Title: Os11g0131900 non-reducing end alpha-L-arabinofuranosidase in Oryza sativa [A0A8J8XC68]

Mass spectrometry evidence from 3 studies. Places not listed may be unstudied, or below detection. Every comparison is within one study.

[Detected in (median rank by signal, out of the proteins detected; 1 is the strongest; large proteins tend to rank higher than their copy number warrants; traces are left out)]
- seedling  no. 340 of 4200 (1 study)
- leaf  no. 780 of 7700 (2 studies, 300 to 1300)
- seed  no. 2200 of 6000 (1 study)

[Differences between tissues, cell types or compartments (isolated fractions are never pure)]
- seed vs leaf, in Oryza sativa: 8.9x lower (n=3)